# leuB – 3-isopropylmalate dehydrogenase, Rhizobium favelukesii [W6RH86]

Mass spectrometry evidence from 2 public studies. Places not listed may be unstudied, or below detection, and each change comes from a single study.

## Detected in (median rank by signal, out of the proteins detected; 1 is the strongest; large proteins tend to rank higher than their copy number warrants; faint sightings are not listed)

- cultured cells — rank 310 of 3300 (1 study)

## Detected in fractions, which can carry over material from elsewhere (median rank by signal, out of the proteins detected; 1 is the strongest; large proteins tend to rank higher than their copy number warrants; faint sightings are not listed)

- cultured cells, membranes — rank 170 of 2800 (1 study)
- cultured cells, culture medium — rank 260 of 1000 (1 study)
- cultured cells, cytosol — rank 370 of 1800 (1 study)